## Drosophila melanogaster Lsp1beta, Larval serum protein 1 beta chain

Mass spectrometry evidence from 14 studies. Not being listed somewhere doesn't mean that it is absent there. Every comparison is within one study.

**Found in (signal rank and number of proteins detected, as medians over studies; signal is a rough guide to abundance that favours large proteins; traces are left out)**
prepupa	no. 4 of 6900 (1 study)
larva	no. 48 of 5100 (2 studies, 7 to 89)
whole body	no. 59 of 3100 (3 studies, 55 to 1900)
testis	no. 450 of 5700 (1 study)
head	no. 930 of 4600 (4 studies, 170 to 1600)
midgut	no. 730 of 1400 (3 studies, 580 to 840)

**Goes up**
salm knockdown vs wild type — indirect flight muscles of adult Drosophila melanogaster — 5.1x (n=2)

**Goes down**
Lsp2 RNAi vs lacZ RNAi control — adult female Drosophila melanogaster at day 4 — 13x (n=6)
POLγ exonuclease-deficient mtDNA mutator vs tamas wild-type control — fat body of third instar Drosophila melanogaster larvae — 1.9x (n=4)
Lsp2 knockdown vs control — Drosophila melanogaster prepupae — 9.8x (n=6)

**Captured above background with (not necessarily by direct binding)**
Golgi Mgat2-TurboID vs cytosolic V5-TurboID labeling — NeutrAvidin pull-downs of biotinylated proteins from fat body of Drosophila melanogaster larvae 6 h after wing imaginal disc ablation — 44x (n=3)
ER BirA*G3-ER vs cytosolic V5-TurboID labeling — NeutrAvidin pull-downs of biotinylated proteins from fat body of Drosophila melanogaster larvae 6 h after wing imaginal disc ablation — 20x (n=3)
Golgi Mgat2-TurboID vs lacZ without TurboID — NeutrAvidin pull-downs of biotinylated proteins from fat body of Drosophila melanogaster larvae 6 h after wing imaginal disc ablation — 15x (n=3)
Golgi Mgat2-TurboID vs cytosolic V5-TurboID labeling — NeutrAvidin pull-downs of biotinylated proteins from fat body of Drosophila melanogaster larvae 0 h after wing imaginal disc ablation — 22x (n=3); this study has 4 more such comparisons
Golgi Mgat2-TurboID vs lacZ control without TurboID — biotinylated proteins pulled down from larval hemolymph of Drosophila melanogaster expressing a biotin ligase in the fat body — 110x (n=3)
Golgi Mgat2-TurboID vs cytosolic V5-TurboID — biotinylated proteins pulled down from larval hemolymph of Drosophila melanogaster expressing a biotin ligase in the fat body — 93x (n=3)
ER BirA*G3-ER vs lacZ control without TurboID — biotinylated proteins pulled down from larval hemolymph of Drosophila melanogaster expressing a biotin ligase in the fat body — 41x (n=3)